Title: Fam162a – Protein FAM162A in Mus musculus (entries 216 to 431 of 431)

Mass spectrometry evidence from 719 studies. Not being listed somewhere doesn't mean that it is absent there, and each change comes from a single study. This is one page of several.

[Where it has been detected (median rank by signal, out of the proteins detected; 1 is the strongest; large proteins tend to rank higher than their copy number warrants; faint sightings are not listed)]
Paneth cells — no. 1900 of 4600 (1 study)
bone marrow-derived dendritic cells (Mus musculus with Murine coronavirus) — no. 1400 of 2600 (1 study)
femur — no. 2200 of 6200 (1 study)
reticulocytes — no. 1200 of 1900 (1 study)
alveolar macrophages — no. 1800 of 4000 (1 study)
embryonic stem cells — no. 2000 of 5000 (23 studies, middle half 1700 to 2700)
pelvis — no. 2200 of 6100 (1 study)
motor cortex — no. 1300 of 2100 (1 study)
monocytic MDSCs — no. 1200 of 1900 (1 study)
bone marrow-derived dendritic cells — no. 1600 of 2900 (2 studies, 1400 to 1800)
microglia — no. 2300 of 6000 (9 studies, middle half 2000 to 3500)
kidney medullary cells — no. 1900 of 4200 (1 study)
hippocampal neurons — no. 2600 of 7300 (2 studies, 1100 to 4100)
MutuDC cells — no. 2400 of 6400 (1 study)
B16-F10 cells — no. 2600 of 7400 (1 study)
CGR8 cells — no. 2400 of 6000 (1 study)
neural retina — no. 2400 of 6200 (2 studies, 2000 to 2900)
subcutaneous white adipose tissue — no. 2400 of 6100 (3 studies, 1900 to 3400)
Hoxb8-FL cells — no. 1600 of 2600 (1 study)
cortical thymic epithelial cells — no. 1700 of 2900 (1 study)
spinal cord stem cell cultures — no. 2200 of 4900 (1 study)
kidney (Mus musculus with Mouse kidney parvovirus) — no. 1400 of 2100 (1 study)
retinal progenitor cells — no. 2200 of 4700 (1 study)
olfactory bulb — no. 1800 of 3200 (2 studies, 1800 to 1900)
thalamus — no. 2300 of 5200 (2 studies, 990 to 3700)
calvaria — no. 2200 of 4600 (1 study)
LLC cells — no. 2400 of 5500 (1 study)
frontal cortex — no. 1700 of 2800 (2 studies, 790 to 2700)
submandibular gland — no. 2000 of 3900 (1 study)
lens — no. 1900 of 3200 (1 study)
preCFU-E bone marrow progenitors — no. 2200 of 4400 (1 study)
glomerular endothelial cells — no. 2200 of 4000 (1 study)
MPC3 cells — no. 1700 of 2500 (1 study)
Pfa1 cells — no. 2200 of 4100 (1 study)
pancreatic islets — no. 3000 of 7200 (4 studies, 2600 to 3500)
NIH-3T3 cells — no. 2500 of 4900 (7 studies, 750 to 2700)
sciatic nerve — no. 3000 of 6700 (4 studies, 2400 to 3800)
forebrain excitatory neurons — no. 2500 of 4700 (1 study)
bone marrow pro/pre-B cells — no. 2400 of 4200 (1 study)
IMG microglial cells — no. 3400 of 7700 (2 studies, 2800 to 3900)
naive CD4+ T cells — no. 2100 of 3100 (1 study)
marginal zone B cells — no. 2700 of 4900 (1 study)
sublingual gland — no. 2400 of 3900 (1 study)
splenic marginal zone B cells — no. 2700 of 4900 (1 study)
spleen B cells — no. 3000 of 5900 (2 studies, 2800 to 3200)
podocytes — no. 2900 of 5500 (2 studies, 2000 to 3800)
paw skin — no. 3200 of 6900 (2 studies, 2900 to 3600)
AML cells — no. 3000 of 5600 (1 study)
alveolar type 2 cells — no. 2400 of 3700 (1 study)
spinal cord neural stem cells — no. 2900 of 5400 (1 study)
calvarial osteoblasts — no. 2800 of 4800 (1 study)
gonadal adipose tissue — no. 3300 of 6400 (1 study)
hippocampal CA pyramidal cell layer — no. 2500 of 3800 (1 study)
neocortex — no. 3000 of 5100 (1 study)
preMegE bone marrow progenitors — no. 2700 of 4200 (1 study)
B cells — no. 3300 of 6000 (1 study)
prefrontal cortex — no. 3200 of 5600 (4 studies, 1800 to 3700)
preosteoclasts — no. 3200 of 5600 (1 study)
activated B cells — no. 3800 of 7800 (2 studies, 2600 to 5000)
mammary xenograft tumor (Homo sapiens with Mus musculus) — no. 3900 of 8100 (1 study)
peritoneal exudate cells — no. 3000 of 4700 (1 study)
hippocampal graft (Homo sapiens with Mus musculus) — no. 3900 of 7600 (1 study)
B16 cells — no. 3500 of 5600 (1 study)
liver sinusoidal endothelial cells — no. 3900 of 6500 (1 study)
mini-oocytes — no. 3800 of 6000 (1 study)
MH22a cells — no. 4300 of 6300 (1 study)
embryo head — no. 4800 of 7400 (1 study)

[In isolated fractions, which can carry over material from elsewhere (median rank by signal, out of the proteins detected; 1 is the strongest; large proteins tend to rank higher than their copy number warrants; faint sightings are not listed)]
brown adipocytes, mitochondria — no. 27 of 3200 (1 study)
small intestinal epithelial cells, membranes — no. 160 of 6400 (1 study)
GT1-7 cells, light organelle pellet — no. 170 of 3500 (1 study)
GT1-7 cells, mitochondria — no. 260 of 3400 (1 study)
heart, membranes — no. 340 of 3800 (2 studies, 240 to 440)
cortical neurons, axons — no. 200 of 1100 (1 study)
cerebellar neurons, axons — no. 200 of 1100 (1 study)
heart, mitochondria — no. 210 of 1200 (12 studies, middle half 180 to 340)
skeletal muscle, mitochondria — no. 200 of 1000 (1 study)
hepatic stellate cells, membranes — no. 440 of 3900 (1 study)
brain, mitochondria — no. 360 of 2500 (2 studies, 280 to 450)
striatum, synaptic mitochondria — no. 240 of 1000 (1 study)
liver, mitochondria — no. 340 of 2000 (2 studies, 300 to 390)
brown adipose tissue, mitochondria — no. 260 of 1100 (5 studies, 210 to 1200)
brain and spinal cord, myelin — no. 540 of 4400 (1 study)
kidney, mitochondria — no. 330 of 1600 (1 study)
retina, membranes — no. 460 of 2600 (2 studies, 270 to 660)
striatum, synaptic membranes — no. 480 of 2400 (1 study)
intestinal organoids, mitochondria — no. 520 of 2700 (1 study)
liver, nuclear extract — no. 800 of 6500 (1 study)
embryonic stem cells, nucleus — no. 830 of 6700 (1 study)
striatum, synaptosomes — no. 940 of 7800 (1 study)
cortical neuron soma, soma — no. 820 of 5800 (1 study)
kidney, nuclear extract — no. 910 of 7200 (1 study)
skeletal muscle, soluble fraction — no. 610 of 3100 (1 study)
inferior colliculus, synaptosome-enriched P2 fraction — no. 770 of 4700 (1 study)
hippocampus, autophagic vesicles — no. 480 of 1800 (1 study)
primary hepatocytes, insoluble fraction — no. 540 of 2200 (1 study)
kidney, extracted fraction — no. 620 of 2300 (1 study)
hippocampus, synaptosomes — no. 840 of 4000 (4 studies, 520 to 1100)
liver, membranes — no. 820 of 3500 (1 study)
cerebral cortex, synaptosomes — no. 1300 of 8100 (1 study)
gastrocnemius muscle, soluble fraction — no. 950 of 4300 (1 study)
synaptosomes — no. 800 of 3000 (1 study)
bone marrow, membranes — no. 1400 of 8500 (1 study)
frontal cortex, synaptosomes — no. 820 of 2800 (1 study)
mesothelial cells, membranes — no. 1200 of 6000 (1 study)
pancreas, soluble fraction — no. 1000 of 4000 (1 study)
small intestinal epithelial cells, cytosol — no. 1200 of 4900 (1 study)
lung, nuclear extract — no. 1400 of 7400 (1 study)
brain microvessels, microvascular fragments — no. 1700 of 9100 (1 study)
embryonic fibroblasts, membranes — no. 1100 of 3700 (1 study)
cerebral cortex, synaptoneurosomes — no. 2100 of 8600 (1 study)

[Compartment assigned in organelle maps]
mitochondrion — cortical neurons, primary neurons, liver, E14TG2a cells

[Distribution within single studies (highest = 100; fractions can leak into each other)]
heart mitochondria 100, brown adipose tissue mitochondria 61, liver mitochondria 40, kidney mitochondria 26
right ventricle 100, left ventricle 70, right atrium 44, left atrium 41
mesangial cells 100, podocytes 37, glomerular endothelial cells 24
lung 100, kidney 81, spleen 27, thymus 19
heart 100, large intestine 64, stomach 51, brain 42, down to lung 10
dorsal spinal cord 100, sciatic nerve 39, paw skin 30, dorsal root ganglion 27
retina 100, cone photoreceptors 20
fractions of 4T1 cells: 2800 g pellet 100, blebbisomes 92, motile vesicles 70, large extracellular vesicles 17, down to small extracellular vesicles 3

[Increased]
Lactobacillus reuteri lysate vs untreated, day 2 of differentiation [3T3-L1 adipocytes differentiated in culture]: 2.2× (n=4)
Lactobacillus reuteri lysate vs untreated, day 8 of differentiation [3T3-L1 adipocytes differentiated in culture]: 1.9× (n=4)
LPS + IL-4 stimulation vs naive [primary B cells from mouse lymph nodes, activated in culture]: 3.5× (n=3)
TLR9 ligand added vs none, in wild-type B cells stimulated with anti-IgM and anti-CD40 [splenic CD23+ B cells from mice, purified and stimulated in vitro]: 1.7× (n=4)
TLR9 ligand added vs none, in Rock1 knockout B cells stimulated with anti-IgM and anti-CD40 [splenic CD23+ B cells from mice, purified and stimulated in vitro]: 1.8× (n=4)
anti-CD40 + IL-4 (40 h) vs naive [B cells purified from lymph nodes of adult C57BL/6 mice]: 2.6× (n=3)
anti-IgM (40 h) vs naive [B cells purified from lymph nodes of adult C57BL/6 mice]: 2.5× (n=3)
anti-IgM + anti-CD40 (40 h) vs naive [B cells purified from lymph nodes of adult C57BL/6 mice]: 4.8× (n=3)
anti-IgM + anti-CD40 + IL-4 (40 h) vs naive [B cells purified from lymph nodes of adult C57BL/6 mice]: 3.9× (n=3)
anti-IgM + IL-4 (40 h) vs naive [B cells purified from lymph nodes of adult C57BL/6 mice]: 3× (n=3)
voluntary wheel running vs sedentary, female mice at ZT4 [biceps femoris muscle of young mice]: 1.5× (n=3)
4 weeks vs 1 week of age [brain of C57BL/6J mice]: 1.9× (n=9)
repetitive mild closed head injury with vehicle vs naive uninjured [brain of adult male C57BL/6 mice]: 1.7× (n=4)
12 weeks high-fat diet vs chow diet, in wild type [brown adipose tissue of mice]: 1.4× (n=4)
24 h starvation vs untreated [cultured Kras-driven mouse cancer cells (PMXS vector control line)]: 1.3× (n=3)
CYLD-deficient vs wild-type, day 3 of reprogramming [mouse embryonic fibroblasts and early iPSC colonies during reprogramming with Yamanaka factors]: 2.2× (n=3)
CYLD-deficient vs wild-type, day 4 of reprogramming [mouse embryonic fibroblasts and early iPSC colonies during reprogramming with Yamanaka factors]: 1.5× (n=3)
48 h of epiblast-like cell induction vs untreated [mouse embryonic stem cells (E14TG2a) differentiated towards epiblast-like cells]: 1.5× (n=4)
72 h of epiblast-like cell induction vs untreated [mouse embryonic stem cells (E14TG2a) differentiated towards epiblast-like cells]: 1.5× (n=4)
2iL to serum/LIF for 3 days vs 2iL [mouse E14Tg2a embryonic stem cells]: 1.7× (n=3)
2iL to serum/LIF for 7 days vs 2iL [mouse E14Tg2a embryonic stem cells]: 2.1× (n=3)
CHIR99021 only (PD0325901 withdrawn) for 3 days vs 2iL [mouse E14Tg2a embryonic stem cells]: 1.7× (n=3)
2i + LIF medium vs serum + LIF medium [46C mouse embryonic stem cells]: 1.6× (n=2)
hypoxia (2% O2, 48 h) vs normoxia (20% O2) [mouse E14 embryonic stem cells cultured without feeders]: 2.8× (n=2)
hypoxia (2% O2, 7 days) vs normoxia (20% O2) [mouse E14 embryonic stem cells cultured without feeders]: 2.2× (n=2)
96 h vs 0 h [mouse embryonic stem cell-derived gastruloids]: 1.5× (n=3)
120 h vs 0 h [mouse embryonic stem cell-derived gastruloids]: 1.8× (n=3)
Tfam knockout vs control [Percoll-purified mitochondria from hearts of mice]: 1.6× (n=2)
Foxn1 overexpression vs GFP control, both in hypoxia [cultured mouse keratinocytes co-cultured with dermal fibroblasts]: 1.6×
4 weeks vs 1 week of age [kidney of C57BL/6J mice]: 1.9× (n=10)
IMT vs vehicle, both on a high-fat diet [liver tissue of adult male C57BL/6N mice on a high-fat diet]: 1.5× (n=3)
long-acting glucagon analogue vs vehicle, chow diet [liver of mice]: 1.7× (n=4)
long-acting glucagon analogue vs vehicle, wild type on high-fat diet [liver of mice]: 1.7× (n=4)
osmotic stress (sucrose 450 mosm/L, 24 h) vs control medium, both mock transfected [mouse embryonic fibroblast (MEF) cells]: 1.6× (n=5)
24 h activation with anti-CD3/CD28 vs resting, young mice [naive CD4+ T cells purified from spleens of mice]: 4× (n=3)
anoxia vs normoxia, both in soft collagen matrix [NIH 3T3 mouse fibroblasts embedded in 3D collagen type I matrices]: 2.4× (n=3)
anoxia vs normoxia, both in stiff collagen matrix [NIH 3T3 mouse fibroblasts embedded in 3D collagen type I matrices]: 2.3× (n=3)
postnatal day 15 vs day 10 [oocytes isolated from mouse ovaries]: 1.5× (n=6)
Mfn2 knockout vs control, at 8 weeks [YFP-high sorted Purkinje neurons of mice]: 1.7× (n=3)
imiquimod with vehicle gel vs vehicle gel only [back skin of adult mice]: 2.3× (n=6)
zygotene vs leptotene spermatocytes [sorted male germ cells from mouse testis]: 1.5× (n=3)
cold (5 °C) vs thermoneutral (30 °C), 3 weeks [subcutaneous white adipose tissue of male C57BL/6J mice]: 2.8× (n=5)
exercise training vs sedentary [triceps muscle of mice]: 1.5× (n=5)

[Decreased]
blastocyst vs full-grown oocyte [blastocysts from C57BL/6J female x PWK/PhJ male mice, cultured in vitro from 8-cell embryos vs full-grown oocytes of C57BL/6J female mice]: 2.4× (n=2)
NAE1 knockout vs wild type [activated CD8+ T cells from mice]: 10× (n=4)
MLN4924 vs untreated wild type [activated CD8+ T cells from mice]: 2.1× (n=4)
Beng50 vs untreated, wild-type cells [cultured mouse cells with wild-type ZNG1]: 1.6× (n=4)
Usp30 knockout vs wild type, IL-2 maintained [in vitro activated cytotoxic T lymphocytes from mouse, maintained in IL-2]: 5× (n=4)
Usp30 knockout vs wild type, both restimulated with anti-CD3 for 4.5 h [in vitro activated cytotoxic T lymphocytes from mouse, maintained in IL-2]: 5.9× (n=4)
Usp30 knockout vs wild type, both restimulated with anti-CD3 for 4.5 h plus cycloheximide [in vitro activated cytotoxic T lymphocytes from mouse, maintained in IL-2]: 6.2× (n=4)
SCF (short, 5-10 min) vs vehicle [ex vivo lumbar dorsal root ganglia of adult male C57BL/6 mice]: 1.8× (n=5)
SCF (1 h) vs vehicle [ex vivo lumbar dorsal root ganglia of adult male C57BL/6 mice]: 1.9× (n=5)
1.5 mM IMT (48 h) vs untreated control [mouse embryonic fibroblasts]: 1.7× (n=4)
8 weeks high-fat diet vs 8 weeks regular chow [epididymal visceral white adipose tissue of mice]: 17× (n=5)
4 weeks high-fat diet then 4 weeks chow vs 8 weeks regular chow [epididymal visceral white adipose tissue of mice]: 2.7× (n=5)
Elp3 knockout vs control, both with 50 nM rapamycin [mouse EPP2 pancreatic cancer cells with doxycycline-induced Cas9]: 1.6× (n=5)
LPS (6 h) vs untreated, in MARCKS knockout cells [immortalized mouse macrophages with CRISPR MARCKS knockout]: 1.5× (n=3)
LPS (24 h) vs untreated, in MARCKS knockout cells [immortalized mouse macrophages with CRISPR MARCKS knockout]: 1.6× (n=3)
unilateral ureteral obstruction vs sham operation [kidney of adult mice]: 1.9× (n=5)
SEKI melanoma xenograft cachexia vs tumour-free controls, females [liver of BALB/c nude mice]: 1.4× (n=2)
32 °C vs 37 °C, both in 350 mOsm/l medium [quiescent primary lung fibroblasts from mice, grown to confluence in culture]: 1.3× (n=2)
Ndufs4 knockout vs non-targeting control [allograft tumors of mouse melanoma cells grown in C57BL/6 mice]: 1.7× (n=4)
Tmed6 knockdown vs control [mouse MIN6 pancreatic beta-cells]: 1.9× (n=4)
valinomycin vs vehicle [mouse NIH-3T3 fibroblasts]: 2.7× (n=3)
valinomycin with oleic acid vs valinomycin alone [mouse NIH-3T3 fibroblasts]: 2.4× (n=3)
treated vs untreated [proximal colon of mice]: 1.5× (n=8)
Psmb7 knockout vs ROSA control knockout, both stimulated with LPS [RAW264.7-Dox-Cas9 mouse macrophage cells with Cas9 induced by doxycycline]: 1.7× (n=3)
glutamatergic neuron-specific Fbxo7 knockout vs wild type [synaptic membrane fraction from striatum of mice]: 5.3× (n=3)
smooth muscle-specific LRP1 knockout vs wild type [superior mesenteric artery of 14-week-old mice]: 4.2× (n=4)
NHWD870 (4 mg/kg, 3 weeks) vs untreated [testis of six-week-old male C57 mice]: 1.4× (n=3)

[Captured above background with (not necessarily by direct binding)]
Twinkle-APEX2 vs empty vector [APEX2 proximity-labelling streptavidin pull-downs from mouse C2C12 myoblasts]: quantified only in Twinkle-APEX2 (n=3)
Twinkle-K320E-APEX2 vs empty vector [APEX2 proximity-labelling streptavidin pull-downs from mouse C2C12 myoblasts]: quantified only in K320E-APEX2 (n=3)
photocatalyst CAT-S labeling vs no-catalyst control [streptavidin pull-downs of mitochondrial proximity-labeled proteins from dissociated kidney cells of healthy C57BL/6 mice]: 3.8× (n=3)
RACK2 pull-down vs beads without RACK2 [pull-downs with avidin beads from mouse liver lysate]: 14× (n=2)

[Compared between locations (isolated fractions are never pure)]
MoVes vs small EVs [extracellular vesicles from mouse 4T1 breast cancer cells]: 30× higher (n=3)
MoVes vs large EVs [extracellular vesicles from mouse 4T1 breast cancer cells]: 3.4× higher (n=3)
GFP-positive interneurons vs GFP-negative cells, both sham [Mus musculus]: 2× lower (n=6)
distal vs proximal colon epithelium [Mus musculus]: 2.2× lower (n=4)
dorsal spinal cord vs dorsal root ganglia [Mus musculus]: 3.6× higher (n=6)
heart vs brown adipose tissue [Mus musculus mitochondria]: 1.7× higher (n=5)
left atrium vs left ventricle [heart tissue of mice]: 1.7× lower (n=3)
liver vs heart [Mus musculus mitochondria]: 2.5× lower (n=5)
lung vs liver, ZT10 [Mus musculus nuclear extract]: 2.4× lower (n=3)
mesangial cells vs endothelial cells [Mus musculus]: 3.4× higher (n=5)
outer nuclear layer vs photoreceptor segments, in control mice [Mus musculus]: 3.5× lower (n=6)
right atrium vs right ventricle [heart tissue of mice]: 2.3× lower (n=3)
type IIb vs type I fibers [myosin-heavy-chain-immunolabeled, laser-microdissected skeletal muscle fibers from soleus and tibialis anterior of wild-type mice]: 2× lower (n=15)
type IIx vs type I fibers [myosin-heavy-chain-immunolabeled, laser-microdissected skeletal muscle fibers from soleus and tibialis anterior of wild-type mice]: 1.6× lower (n=13)
TIS vs parental cell lysate [Mus musculus T-cell blasts]: 5.2× lower (n=3)
exosomes vs parental cell lysate [Mus musculus T-cell blasts]: 20× lower (n=3)
TIS vs parental cell lysate [Mus musculus T-cell blasts]: 18× lower (n=3)
exosomes vs parental cell lysate [Mus musculus T-cell blasts]: 18× lower (n=3)
thymus vs spleen [Mus musculus]: 1.6× lower (n=3)

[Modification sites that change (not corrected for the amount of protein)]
S132 phosphorylation (Q9D6U8): TNF vs untreated, both insulin-stimulated [mouse 3T3-L1 adipocytes differentiated in culture]: 2.4× higher (n=4)
S132 phosphorylation (Q9D6U8): TNF vs untreated, both unstimulated [mouse 3T3-L1 adipocytes differentiated in culture]: 2.2× higher (n=4)
S132 phosphorylation (Q9D6U8): 450 mOsm/l medium vs 350 mOsm/l control, both at 37 °C [quiescent primary lung fibroblasts from mice, grown to confluence in culture]: 1.5× lower (n=2)
S132 phosphorylation (Q9D6U8): 32 °C vs 37 °C, both in 350 mOsm/l medium [quiescent primary lung fibroblasts from mice, grown to confluence in culture]: 1.8× lower (n=2)